**Solanum lycopersicum A0A3Q7G7T0, peroxidase**

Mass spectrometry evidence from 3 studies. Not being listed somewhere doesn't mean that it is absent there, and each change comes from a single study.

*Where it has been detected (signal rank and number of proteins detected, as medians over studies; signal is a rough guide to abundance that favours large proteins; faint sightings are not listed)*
- leaf | rank 190 of 2100 (1 study)
- stamen | rank 480 of 2100 (1 study)

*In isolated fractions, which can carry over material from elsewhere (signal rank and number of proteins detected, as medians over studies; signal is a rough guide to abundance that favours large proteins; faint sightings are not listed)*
- phloem exudate | rank 150 of 1900 (1 study)